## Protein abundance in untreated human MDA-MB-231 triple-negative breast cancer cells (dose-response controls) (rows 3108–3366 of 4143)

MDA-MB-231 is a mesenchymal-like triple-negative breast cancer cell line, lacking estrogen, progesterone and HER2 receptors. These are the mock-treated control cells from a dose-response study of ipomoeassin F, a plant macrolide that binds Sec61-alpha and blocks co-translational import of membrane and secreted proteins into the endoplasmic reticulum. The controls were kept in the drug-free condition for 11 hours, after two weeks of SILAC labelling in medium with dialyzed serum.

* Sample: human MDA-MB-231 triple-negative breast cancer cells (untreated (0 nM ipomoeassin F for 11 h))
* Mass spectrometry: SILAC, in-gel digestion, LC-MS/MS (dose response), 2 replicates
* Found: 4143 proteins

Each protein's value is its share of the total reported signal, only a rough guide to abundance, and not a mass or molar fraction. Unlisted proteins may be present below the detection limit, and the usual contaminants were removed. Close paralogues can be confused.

3108. RCOR1 (REST corepressor 1)  3.8 ppm
3109. WTAP (Pre-mRNA-splicing regulator WTAP)  3.8 ppm
3110. RIOX2 (Ribosomal oxygenase 2)  3.8 ppm
3111. RBBP5 (Retinoblastoma-binding protein 5)  3.8 ppm
3112. SLC38A2 (Sodium-coupled neutral amino acid symporter 2)  3.8 ppm
3113. MECP2 (Methyl-CpG-binding protein 2)  3.8 ppm, found in 1 of 2
3114. MIF4GD (MIF4G domain-containing protein)  3.8 ppm
3115. PCBD1 (Pterin-4-alpha-carbinolamine dehydratase)  3.8 ppm
3116. REEP6 (Receptor expression-enhancing protein 6)  3.8 ppm
3117. MAIP1 (m-AAA protease-interacting protein 1, mitochondrial)  3.8 ppm, found in 1 of 2
3118. SLAIN2 (SLAIN motif-containing protein 2)  3.8 ppm
3119. CBX8 (Chromobox protein homolog 8)  3.8 ppm
3120. DAG1 (Dystroglycan 1)  3.8 ppm
3121. EFHD1 (EF-hand domain-containing protein D1)  3.7 ppm
3122. TGFB1I1 (Transforming growth factor beta-1-induced transcript 1 protein)  3.7 ppm, found in 1 of 2
3123. NUP62 (Nuclear pore glycoprotein p62)  3.7 ppm
3124. GBF1 (Golgi-specific brefeldin A-resistance guanine nucleotide exchange factor 1)  3.7 ppm
3125. CDC20 (Cell division cycle protein 20 homolog)  3.7 ppm
3126. ASCC1 (Activating signal cointegrator 1 complex subunit 1)  3.7 ppm
3127. MRPL34 (Large ribosomal subunit protein bL34m)  3.7 ppm
3128. MRGBP (MRG/MORF4L-binding protein)  3.7 ppm
3129. SDHD (Succinate dehydrogenase [ubiquinone] cytochrome b small subunit, mitochondrial)  3.7 ppm, found in 1 of 2
3130. PTBP3 (Polypyrimidine tract-binding protein 3)  3.7 ppm
3131. ATP5MF (ATP synthase F(0) complex subunit f, mitochondrial)  3.7 ppm
3132. DAP (Death-associated protein 1)  3.7 ppm, found in 1 of 2
3133. SNRNP27 (U4/U6.U5 small nuclear ribonucleoprotein 27 kDa protein)  3.7 ppm
3134. CCDC25 (Coiled-coil domain-containing protein 25)  3.7 ppm
3135. ABHD11 (sn-1-specific diacylglycerol lipase ABHD11)  3.7 ppm
3136. CHURC1 (Protein Churchill)  3.7 ppm
3137. STAG2 (Cohesin subunit SA-2)  3.6 ppm
3138. SUZ12 (Polycomb protein SUZ12)  3.6 ppm
3139. GOLM1 (Golgi membrane protein 1)  3.6 ppm
3140. TMEM106B (Transmembrane protein 106B)  3.6 ppm
3141. CARD19 (Caspase recruitment domain-containing protein 19)  3.6 ppm
3142. AIDA (Axin interactor, dorsalization-associated protein)  3.6 ppm
3143. RTF1 (RNA polymerase-associated protein RTF1 homolog)  3.6 ppm
3144. RCL1 (RNA 3'-terminal phosphate cyclase-like protein)  3.6 ppm
3145. COMMD4 (COMM domain-containing protein 4)  3.6 ppm
3146. GINS2 (DNA replication complex GINS protein PSF2)  3.6 ppm
3147. BCL7B/BCL7A/BCL7C (B-cell CLL/lymphoma 7 protein family member B)  3.6 ppm
3148. GTF2E2 (Transcription initiation factor IIE subunit beta)  3.6 ppm
3149. PIGK (GPI-anchor transamidase)  3.6 ppm, found in 1 of 2
3150. ABI1 (Abl interactor 1)  3.6 ppm, found in 1 of 2
3151. SLC12A4 (Solute carrier family 12 member 4)  3.6 ppm
3152. CLPTM1L (Lipid scramblase CLPTM1L)  3.6 ppm, found in 1 of 2
3153. GLMN (Glomulin)  3.6 ppm
3154. CLASP2 (CLIP-associating protein 2)  3.5 ppm
3155. SVIP (Small VCP/p97-interacting protein)  3.5 ppm
3156. CCDC90B (Coiled-coil domain-containing protein 90B, mitochondrial)  3.5 ppm
3157. DNAJC1 (DnaJ homolog subfamily C member 1)  3.5 ppm
3158. GATD1 (Glutamine amidotransferase-like class 1 domain-containing protein 1)  3.5 ppm
3159. DBT (Lipoamide acyltransferase component of branched-chain alpha-keto acid dehydrogenase complex, mitochondrial)  3.5 ppm, found in 1 of 2
3160. DPF2 (Zinc finger protein ubi-d4)  3.5 ppm
3161. TRNT1 (CCA tRNA nucleotidyltransferase 1, mitochondrial)  3.5 ppm
3162. TMEM70 (Transmembrane protein 70, mitochondrial)  3.5 ppm, found in 1 of 2
3163. SSPOP (SCO-spondin)  3.5 ppm, found in 1 of 2
3164. SDE2 (Splicing regulator SDE2)  3.5 ppm
3165. SLX9 (Ribosome biogenesis protein SLX9 homolog)  3.5 ppm
3166. SMYD5 (Protein-lysine N-trimethyltransferase SMYD5)  3.5 ppm
3167. MEMO1 (Protein MEMO1)  3.5 ppm
3168. DNHD1 (Dynein heavy chain domain-containing protein 1)  3.5 ppm
3169. YPEL5 (Protein yippee-like 5)  3.5 ppm
3170. RBM5 (RNA-binding protein 5)  3.4 ppm, found in 1 of 2
3171. MGST3 (Glutathione S-transferase 3, mitochondrial)  3.4 ppm, found in 1 of 2
3172. MBD2 (Methyl-CpG-binding domain protein 2)  3.4 ppm
3173. POGZ (Pogo transposable element with ZNF domain)  3.4 ppm
3174. GGT1/GGT3P/GGT2P/… (Glutathione hydrolase 1 proenzyme)  3.4 ppm
3175. YTHDC1 (YTH domain-containing protein 1)  3.4 ppm, found in 1 of 2
3176. NT5C (5'(3')-deoxyribonucleotidase, cytosolic type)  3.4 ppm
3177. RNF7 (RING-box protein 2)  3.4 ppm
3178. CKS2 (Cyclin-dependent kinases regulatory subunit 2)  3.4 ppm
3179. ATXN3 (Ataxin-3)  3.4 ppm
3180. LSM14B (Protein LSM14 homolog B)  3.4 ppm
3181. SETD3 (Actin-histidine N-methyltransferase)  3.4 ppm
3182. MRPL32 (Large ribosomal subunit protein bL32m)  3.4 ppm
3183. SCOC (Short coiled-coil protein)  3.4 ppm
3184. CEMIP2 (Cell surface hyaluronidase CEMIP2)  3.4 ppm
3185. OSBPL10 (Oxysterol-binding protein-related protein 10)  3.4 ppm
3186. POLR2A (DNA-directed RNA polymerase II subunit RPB1)  3.4 ppm
3187. SELENOS (Selenoprotein S)  3.4 ppm
3188. PM20D2 (Xaa-Arg dipeptidase)  3.4 ppm
3189. PARP4 (Protein mono-ADP-ribosyltransferase PARP4)  3.3 ppm
3190. NDC80 (Kinetochore protein NDC80 homolog)  3.3 ppm
3191. NME3 (Nucleoside diphosphate kinase 3)  3.3 ppm
3192. RDH13 (Retinol dehydrogenase 13)  3.3 ppm
3193. LSM7 (U6 snRNA-associated Sm-like protein LSm7)  3.3 ppm, found in 1 of 2
3194. HDDC2 (5'-deoxynucleotidase HDDC2)  3.3 ppm
3195. NDUFB5 (NADH dehydrogenase [ubiquinone] 1 beta subcomplex subunit 5, mitochondrial)  3.3 ppm
3196. PRKCD (Protein kinase C delta type)  3.3 ppm
3197. CKAP2 (Cytoskeleton-associated protein 2)  3.3 ppm
3198. TDP2 (Tyrosyl-DNA phosphodiesterase 2)  3.3 ppm
3199. NT5DC1 (5'-nucleotidase domain-containing protein 1)  3.3 ppm
3200. MAD1L1 (Mitotic spindle assembly checkpoint protein MAD1)  3.2 ppm
3201. LCMT1 (Leucine carboxyl methyltransferase 1)  3.2 ppm
3202. SRSF11 (Serine/arginine-rich splicing factor 11)  3.2 ppm, found in 1 of 2
3203. Mgu (Uroporphyrinogen-III synthase)  3.2 ppm
3204. DMAP1 (DNA methyltransferase 1-associated protein 1)  3.2 ppm
3205. DNAJB4 (DnaJ homolog subfamily B member 4)  3.2 ppm
3206. PDZD11 (PDZ domain-containing protein 11)  3.2 ppm
3207. HTATIP2 (Protein HTATIP2)  3.2 ppm
3208. SEL1L (Protein sel-1 homolog 1)  3.2 ppm, found in 1 of 2
3209. ATP6V0D1 (V-type proton ATPase subunit d 1)  3.2 ppm
3210. DAXX (Death domain-associated protein 6)  3.2 ppm
3211. NOB1 (RNA-binding protein NOB1)  3.2 ppm
3212. OTUD4 (OTU domain-containing protein 4)  3.2 ppm
3213. NUMB (Protein numb homolog)  3.2 ppm
3214. PPIL3 (Peptidyl-prolyl cis-trans isomerase-like 3)  3.2 ppm
3215. PPFIA1 (Liprin-alpha-1)  3.2 ppm
3216. PBXIP1 (Pre-B-cell leukemia transcription factor-interacting protein 1)  3.2 ppm
3217. SVIL (Supervillin)  3.1 ppm
3218. ZNF281 (Zinc finger protein 281)  3.1 ppm
3219. CCDC59 (Thyroid transcription factor 1-associated protein 26)  3.1 ppm
3220. TSC22D1 (TSC22 domain family protein 1)  3.1 ppm, found in 1 of 2
3221. BAG5 (BAG family molecular chaperone regulator 5)  3.1 ppm
3222. POGLUT1 (Protein O-glucosyltransferase 1)  3.1 ppm, found in 1 of 2
3223. ATXN7L3B (Ataxin-7-like protein 3B)  3.1 ppm
3224. CBL (E3 ubiquitin-protein ligase CBL)  3.1 ppm
3225. RPP38 (Ribonuclease P protein subunit p38)  3.1 ppm
3226. NDUFA11 (NADH dehydrogenase [ubiquinone] 1 alpha subcomplex subunit 11)  3.1 ppm
3227. TLE3/TLE2/TLE1/… (Transducin-like enhancer protein 3)  3.1 ppm
3228. SEPTIN8 (Septin-8)  3.1 ppm
3229. SMARCC1 (SWI/SNF complex subunit SMARCC1)  3.1 ppm
3230. GEMIN4 (Gem-associated protein 4)  3.1 ppm, found in 1 of 2
3231. RRAD (GTP-binding protein RAD)  3.1 ppm
3232. POMP (Proteasome maturation protein)  3.1 ppm
3233. LIMCH1 (LIM and calponin homology domains-containing protein 1)  3 ppm
3234. TATDN1 (Deoxyribonuclease TATDN1)  3 ppm
3235. ABHD12 (Lysophosphatidylserine lipase ABHD12)  3 ppm
3236. DBR1 (Lariat debranching enzyme)  3 ppm
3237. CDC42EP3 (Cdc42 effector protein 3)  3 ppm
3238. MCFD2 (Multiple coagulation factor deficiency protein 2)  3 ppm, found in 1 of 2
3239. FKBP9 (Peptidyl-prolyl cis-trans isomerase FKBP9)  3 ppm, found in 1 of 2
3240. SKA2 (Spindle and kinetochore-associated protein 2)  3 ppm
3241. MXRA7 (Matrix-remodeling-associated protein 7)  3 ppm
3242. LLGL2 (LLGL scribble cell polarity complex component 2)  3 ppm
3243. EIF2D (Eukaryotic translation initiation factor 2D)  3 ppm
3244. HIF1AN (Hypoxia-inducible factor 1-alpha inhibitor)  3 ppm
3245. CHRAC1 (Chromatin accessibility complex protein 1)  3 ppm
3246. PRC1 (Protein regulator of cytokinesis 1)  3 ppm
3247. FRMD6 (FERM domain-containing protein 6)  3 ppm
3248. PTPN2 (Tyrosine-protein phosphatase non-receptor type 2)  3 ppm
3249. ULBP2 (UL16-binding protein 2)  3 ppm
3250. LXN (Latexin)  3 ppm, found in 1 of 2
3251. GOLGA7 (Golgin subfamily A member 7)  3 ppm
3252. ISCA2 (Iron-sulfur cluster assembly 2 homolog, mitochondrial)  3 ppm
3253. HECTD3 (E3 ubiquitin-protein ligase HECTD3)  3 ppm
3254. ELP2 (Elongator complex protein 2)  2.9 ppm, found in 1 of 2
3255. HAUS1 (HAUS augmin-like complex subunit 1)  2.9 ppm
3256. UBA52 (Ubiquitin-ribosomal protein eL40 fusion protein)  2.9 ppm
3257. RBM10 (RNA-binding protein 10)  2.9 ppm, found in 1 of 2
3258. DCAF8 (DDB1- and CUL4-associated factor 8)  2.9 ppm, found in 1 of 2
3259. RBM33 (RNA-binding protein 33)  2.9 ppm
3260. YIPF3 (Protein YIPF3)  2.9 ppm, found in 1 of 2
3261. PLAAT3 (Phospholipase A and acyltransferase 3)  2.9 ppm
3262. CDYL (Chromodomain Y-like protein)  2.9 ppm, found in 1 of 2
3263. DNAJA3 (DnaJ homolog subfamily A member 3, mitochondrial)  2.9 ppm
3264. SEC16A (Protein transport protein Sec16A)  2.9 ppm
3265. LDLR (Low-density lipoprotein receptor)  2.9 ppm
3266. MYD88 (Myeloid differentiation primary response protein MyD88)  2.9 ppm
3267. NUDT16L1 (Tudor-interacting repair regulator protein)  2.9 ppm
3268. GOLGA2 (Golgin subfamily A member 2)  2.9 ppm
3269. CEBPZ (CCAAT/enhancer-binding protein zeta)  2.9 ppm, found in 1 of 2
3270. MCUR1 (Mitochondrial calcium uniporter regulator 1)  2.9 ppm
3271. CENPB (Major centromere autoantigen B)  2.9 ppm
3272. STRN4 (Striatin-4)  2.9 ppm, found in 1 of 2
3273. LAMTOR2 (Ragulator complex protein LAMTOR2)  2.9 ppm
3274. VPS16 (Vacuolar protein sorting-associated protein 16 homolog)  2.9 ppm
3275. COMMD3 (COMM domain-containing protein 3)  2.9 ppm
3276. GTPBP1 (GTP-binding protein 1)  2.9 ppm, found in 1 of 2
3277. PFKM (ATP-dependent 6-phosphofructokinase, muscle type)  2.9 ppm
3278. GPALPP1 (GPALPP motifs-containing protein 1)  2.9 ppm
3279. LEO1 (RNA polymerase-associated protein LEO1)  2.9 ppm
3280. CTR9 (RNA polymerase-associated protein CTR9 homolog)  2.9 ppm
3281. RBM34 (RNA-binding protein 34)  2.9 ppm
3282. SNF8 (Vacuolar-sorting protein SNF8)  2.9 ppm
3283. SPIN1 (Spindlin-1)  2.9 ppm
3284. DOCK7 (Dedicator of cytokinesis protein 7)  2.9 ppm
3285. BRD4 (Bromodomain-containing protein 4)  2.9 ppm
3286. ADGRF5 (Adhesion G protein-coupled receptor F5)  2.8 ppm
3287. CEP41 (Centrosomal protein of 41 kDa)  2.8 ppm
3288. ASL (Argininosuccinate lyase)  2.8 ppm
3289. MIA3 (Transport and Golgi organization protein 1 homolog)  2.8 ppm
3290. GYS1 (Glycogen [starch] synthase, muscle)  2.8 ppm, found in 1 of 2
3291. VPS33A (Vacuolar protein sorting-associated protein 33A)  2.8 ppm
3292. EPS15 (Epidermal growth factor receptor substrate 15)  2.8 ppm
3293. PTPRJ (Receptor-type tyrosine-protein phosphatase eta)  2.8 ppm
3294. MFSD10 (Major facilitator superfamily domain-containing protein 10)  2.8 ppm, found in 1 of 2
3295. PLPBP (Pyridoxal phosphate homeostasis protein)  2.8 ppm
3296. EPN1 (Epsin-1)  2.8 ppm
3297. C1D (Nuclear nucleic acid-binding protein C1D)  2.8 ppm, found in 1 of 2
3298. ARHGAP21 (Rho GTPase-activating protein 21)  2.8 ppm, found in 1 of 2
3299. BMI1/PCGF2 (Polycomb complex protein BMI-1)  2.8 ppm
3300. CHCHD1 (Small ribosomal subunit protein mS37)  2.8 ppm
3301. BDH1 (D-beta-hydroxybutyrate dehydrogenase, mitochondrial)  2.8 ppm
3302. JUNB (Transcription factor JunB)  2.8 ppm
3303. TOP2B (DNA topoisomerase 2-beta)  2.8 ppm
3304. ENDOG (Endonuclease G, mitochondrial)  2.8 ppm
3305. SLC12A2 (Solute carrier family 12 member 2)  2.8 ppm
3306. UBA5 (Ubiquitin-like modifier-activating enzyme 5)  2.8 ppm
3307. HDHD3 (Haloacid dehalogenase-like hydrolase domain-containing protein 3)  2.8 ppm
3308. PMF1 (Polyamine-modulated factor 1)  2.8 ppm
3309. ARL2BP (ADP-ribosylation factor-like protein 2-binding protein)  2.8 ppm
3310. RCC1L (RCC1-like G exchanging factor-like protein)  2.8 ppm
3311. APPL2 (DCC-interacting protein 13-beta)  2.8 ppm, found in 1 of 2
3312. UBE4A (Ubiquitin conjugation factor E4 A)  2.8 ppm
3313. LMF2 (Lipase maturation factor 2)  2.8 ppm
3314. POLB (DNA polymerase beta)  2.7 ppm
3315. NECTIN2 (Nectin-2)  2.7 ppm
3316. USP19 (Ubiquitin carboxyl-terminal hydrolase 19)  2.7 ppm
3317. WIPF2 (WAS/WASL-interacting protein family member 2)  2.7 ppm
3318. IBA57 (Iron-sulfur cluster assembly factor IBA57, mitochondrial)  2.7 ppm
3319. NIPSNAP1 (Protein NipSnap homolog 1)  2.7 ppm
3320. FDXR (NADPH:adrenodoxin oxidoreductase, mitochondrial)  2.7 ppm
3321. KCTD10 (BTB/POZ domain-containing adapter for CUL3-mediated RhoA degradation protein 3)  2.7 ppm
3322. HIKESHI (Protein Hikeshi)  2.7 ppm
3323. PLAT (Tissue-type plasminogen activator)  2.7 ppm
3324. NEK9 (Serine/threonine-protein kinase Nek9)  2.7 ppm, found in 1 of 2
3325. YEATS4 (YEATS domain-containing protein 4)  2.7 ppm
3326. YME1L1 (ATP-dependent zinc metalloprotease YME1L1)  2.7 ppm
3327. KNSTRN (Small kinetochore-associated protein)  2.7 ppm
3328. TSEN34 (tRNA-splicing endonuclease subunit Sen34)  2.7 ppm
3329. ARFGAP3 (ADP-ribosylation factor GTPase-activating protein 3)  2.7 ppm, found in 1 of 2
3330. NOP53 (Ribosome biogenesis protein NOP53)  2.6 ppm
3331. MAP7D3 (MAP7 domain-containing protein 3)  2.6 ppm
3332. ENAH (Protein enabled homolog)  2.6 ppm
3333. TMEM11 (Transmembrane protein 11, mitochondrial)  2.6 ppm, found in 1 of 2
3334. PSEN1 (Presenilin-1)  2.6 ppm
3335. ABHD16A (Phosphatidylserine lipase ABHD16A)  2.6 ppm, found in 1 of 2
3336. CCN2 (CCN family member 2)  2.6 ppm
3337. TOMM6 (Mitochondrial import receptor subunit TOM6 homolog)  2.6 ppm
3338. MT-ATP8 (ATP synthase F(0) complex subunit 8)  2.6 ppm
3339. WDR3 (WD repeat-containing protein 3)  2.6 ppm, found in 1 of 2
3340. KTI12 (Protein KTI12 homolog)  2.6 ppm, found in 1 of 2
3341. ACSL1 (Long-chain-fatty-acid--CoA ligase 1)  2.6 ppm
3342. LRWD1 (Leucine-rich repeat and WD repeat-containing protein 1)  2.6 ppm
3343. STXBP1 (Syntaxin-binding protein 1)  2.6 ppm
3344. AGPAT1 (1-acyl-sn-glycerol-3-phosphate acyltransferase alpha)  2.6 ppm
3345. NFYB (Nuclear transcription factor Y subunit beta)  2.6 ppm
3346. SEC24B (Protein transport protein Sec24B)  2.6 ppm
3347. UTP23 (rRNA-processing protein UTP23 homolog)  2.6 ppm
3348. ABT1 (Activator of basal transcription 1)  2.6 ppm
3349. NIPSNAP2 (Protein NipSnap homolog 2)  2.6 ppm, found in 1 of 2
3350. PTP4A1 (Protein tyrosine phosphatase type IVA 1)  2.6 ppm
3351. NDUFS4 (NADH dehydrogenase [ubiquinone] iron-sulfur protein 4, mitochondrial)  2.6 ppm, found in 1 of 2
3352. LAMB3 (Laminin subunit beta-3)  2.6 ppm
3353. EXOC4 (Exocyst complex component 4)  2.6 ppm
3354. OVCA2 (Esterase OVCA2)  2.6 ppm
3355. CRIPT (Cysteine-rich PDZ-binding protein)  2.6 ppm
3356. CFAP298 (Cilia- and flagella-associated protein 298)  2.6 ppm
3357. NOL10 (Nucleolar protein 10)  2.6 ppm, found in 1 of 2
3358. NMRAL1 (NmrA-like family domain-containing protein 1)  2.5 ppm
3359. RNF40 (E3 ubiquitin-protein ligase BRE1B)  2.5 ppm, found in 1 of 2
3360. RAB24 (Ras-related protein Rab-24)  2.5 ppm
3361. KEAP1 (Kelch-like ECH-associated protein 1)  2.5 ppm
3362. ANKRD26 (Ankyrin repeat domain-containing protein 26)  2.5 ppm, found in 1 of 2
3363. RBFOX2/RBFOX1 (RNA binding protein fox-1 homolog 2)  2.5 ppm
3364. CPTP (Ceramide-1-phosphate transfer protein)  2.5 ppm
3365. TBC1D5 (TBC1 domain family member 5)  2.5 ppm, found in 1 of 2
3366. DENND10/DENND10P1 (DENN domain-containing protein 10)  2.5 ppm